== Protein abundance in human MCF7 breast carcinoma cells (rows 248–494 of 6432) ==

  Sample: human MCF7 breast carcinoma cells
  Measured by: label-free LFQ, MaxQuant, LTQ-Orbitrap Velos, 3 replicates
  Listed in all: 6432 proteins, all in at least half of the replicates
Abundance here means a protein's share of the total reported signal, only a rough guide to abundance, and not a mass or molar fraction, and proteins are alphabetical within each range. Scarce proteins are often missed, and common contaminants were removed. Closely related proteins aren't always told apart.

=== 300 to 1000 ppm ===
  ACAT2
  ADH5
  AHSA1
  AK1
  AK2
  ALDH6A1
  ANP32A
  ANP32B
  AP1B1
  AP2B1
  APMAP
  ARCN1
  ARF1
  ARMT1
  ARPC2
  ATIC
  ATL3
  ATP1A1
  ATP1B3
  BRIX1
  BTF3
  BZW1
  BZW2
  CACYBP
  CAD
  CALM
  CAPZA1
  CAPZB
  CBX3
  CBX5
  CCDC47
  CCT4
  CCT6A
  CCT7
  CDC5L
  CLIC1
  CLUH
  CNDP2
  COPG1
  CRABP2
  CSNK2A1/CSNK2A3
  CTNNA1
  CTNNB1
  CTTN
  CYC1
  DARS1
  DDOST
  DDX18
  DHCR24
  DIAPH1
  DKC1
  DLD
  DNAJA1
  DSP
  ECHS1
  ECPAS
  EDC4
  EIF2S1
  EIF3C/EIF3CL
  EIF3D
  EIF3L
  EIF3M
  ENSA
  ERO1A
  ERP29
  ESD
  ETF1
  ETFA
  ETFB
  EZR
  FARSA
  FKBP3
  FUS
  G3BP1
  GARS
  GEMIN5
  GET3
  GLG1
  GLUD1
  GOT1
  GPD2
  GSN
  GSPT1
  GSTO1
  GTPBP4
  H1-2
  H1-5
  H3C15/H3-4/H3-5
  HMOX2
  HNRNPA2B1
  HNRNPAB
  HPRT1
  HSP90AB4P
  HUWE1
  IARS1
  IDH2
  IPO4
  IPO5
  KHSRP
  KIF5B
  KPNA2
  KPNA4
  LAMP2
  LAP3
  LARS1
  LDHA
  MACROH2A1
  MARS1
  MCM5
  MCM7
  MDH1
  MOGS
  MRTO4
  MSH2
  MTREX
  MYH10
  MYO1C
  MYO6
  NAA15
  NACA
  NARS1
  NAXE
  NCBP1
  NHERF1
  NIPSNAP1
  NOP56
  NOP58
  NSF
  NSUN2
  NT5C2
  NUDC
  NUMA1
  NUP205
  NUP210
  NUP93
  NUTF2
  OGDH
  OPA1
  PAK2
  PAPSS2
  PARK7
  PDCD11
  PFKP
  PGAM1
  PGD
  PHGDH
  PKP3
  PLS3
  POR
  PPA1
  PRDX5
  PRMT1
  PSMA1
  PSMC4
  PSMC5
  PSMC6
  PSMD1
  PSMD12
  PSMD5
  PSME2
  PYGB
  RAB10
  RAB14
  RAD23B
  RAN
  RBBP7
  RBM12
  RBM8A
  RCC2
  RDX
  RP11-422P24.3-002
  RPL12
  RPL13A
  RPL15
  RPL18
  RPL18A
  RPL23
  RPL23A
  RPL31
  RPL38
  RPL5
  RPL7
  RPL7A
  RPL8
  RPLP0/RPLP0P6
  RPN2
  RPS12
  RPS17
  RPS18
  RPS19
  RPS25
  RPS3
  RPS7
  RRM1
  RRP12
  RTRAF
  RUVBL1
  RUVBL2
  S100A13
  SERBP1
  SF3B1
  SF3B2
  SF3B3
  SFXN1
  SLC25A13
  SLC25A3
  SLC25A6
  SMARCA5
  SMC3
  SNRNP70
  SNRPB
  SNRPD2
  SOD1
  SPCS1
  SPTBN1
  SPTBN2
  SRP54
  SRRT
  STRAP
  TAGLN2
  TMEM43
  TNPO1
  TOMM70
  TOP2B
  TRIM25
  TRIM33
  TRIM4
  TRMT10C
  TXN
  U2AF2
  UBE2C
  UBE2N/UBE2NL
  UBTF
  UGGT1
  UMPS
  UPF1
  UQCRC1
  USP14
  USP5
  USP7
  VAPB
  VDAC2
  WARS1
  WDR1
  XPO5
  XRCC5
  YWHAB